Liver cytoplasmic proteome of mice carrying a p62 T352A knock-in, with autophagy intact

p62 (SQSTM1) is a selective autophagy receptor that binds KEAP1, the adaptor that marks the antioxidant transcription factor NRF2 for degradation. Binding depends on phosphorylation of p62 at Ser351, and the T352A substitution next to that site blocks KEAP1 binding. Both groups carry floxed Atg7 but no Alb-Cre, so hepatocyte autophagy is intact, and the comparison isolates the effect of the p62 mutation alone. Cytoplasmic fractions were prepared from the livers of 3-month-old C57BL/6 mice and profiled by label-free DIA proteomics.

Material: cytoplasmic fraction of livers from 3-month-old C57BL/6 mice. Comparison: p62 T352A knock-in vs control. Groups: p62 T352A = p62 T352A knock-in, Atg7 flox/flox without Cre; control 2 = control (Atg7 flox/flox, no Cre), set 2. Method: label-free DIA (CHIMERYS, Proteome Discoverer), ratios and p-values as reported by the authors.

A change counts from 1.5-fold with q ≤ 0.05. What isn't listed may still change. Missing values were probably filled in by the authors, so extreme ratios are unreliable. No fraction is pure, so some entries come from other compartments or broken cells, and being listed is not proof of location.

Of 6610 proteins tested, 1 was higher and none lower in “p62 T352A” than in “control 2”.

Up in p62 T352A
Kelch-like ECH-associated protein 1 (Keap1) [Q9Z2X8]  3.6-fold

KEAP1 differs clearly between the genotypes and is higher in the knock-in. This may reflect KEAP1 that can no longer be carried by p62 into autophagic degradation.